Staphylococcus aureus SAOUHSC_01729 (Uncharacterized protein)

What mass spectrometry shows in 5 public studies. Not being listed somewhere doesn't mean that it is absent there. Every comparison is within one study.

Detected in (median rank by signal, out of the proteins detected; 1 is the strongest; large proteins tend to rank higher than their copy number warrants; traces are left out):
- cultured cells [rank 780 of 1300 (3 studies, 480 to 990)]

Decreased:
- Staphylococcus aureus cultures exposed to acidic DMEM | stp deletion vs wild type | 1.5× (n=4)
- ciprofloxacin-sensitive Staphylococcus aureus (strain NCTC 8325 background) | A549 cell infection environment vs TSB medium | 3× (n=3)
- ciprofloxacin-resistant Staphylococcus aureus (strain NCTC 8325 background) vs ciprofloxacin-sensitive Staphylococcus aureus (strain NCTC 8325 background) | ciprofloxacin-resistant vs ciprofloxacin-sensitive strain, both in TSB medium | 4.2× (n=3)
- Staphylococcus aureus USA300 JE2 strains grown in Mueller-Hinton broth | monensin-resistant mutant 2 vs susceptible parent strain | 17× (n=2)
- Staphylococcus aureus USA300 JE2 strains grown in Mueller-Hinton broth | monensin-resistant mutant 3 vs susceptible parent strain | 1.8× (n=2)
- Staphylococcus aureus USA300 JE2 strains grown in Mueller-Hinton broth | monensin-resistant mutant 4 vs susceptible parent strain | 140× (n=2)
- Staphylococcus aureus NCTC 8325 cultures in exponential growth phase | 3.13 µM I16 vs DMSO, exponential phase | 1.6× (n=3)
- Staphylococcus aureus NCTC 8325 cultures in stationary growth phase | 3.13 µM I16 vs DMSO, stationary phase | 1.8× (n=3)